== Xenopus tropicalis uchl1 (Ubiquitin carboxyl-terminal hydrolase) [A0A6I8PPX4] ==

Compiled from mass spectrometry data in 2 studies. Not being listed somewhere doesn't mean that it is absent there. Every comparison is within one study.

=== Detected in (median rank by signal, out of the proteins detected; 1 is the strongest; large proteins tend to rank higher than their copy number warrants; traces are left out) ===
  embryo [rank 120 of 1900 (1 study)]
  toe tip [rank 500 of 2300 (1 study)]

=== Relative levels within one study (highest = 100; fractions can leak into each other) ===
  toe tip 100, toe tip with claw 9, back skin 8

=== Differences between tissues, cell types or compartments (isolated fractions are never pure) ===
  clawless outer toe tips vs back skin — Xenopus tropicalis — 9.1-fold higher (n=3)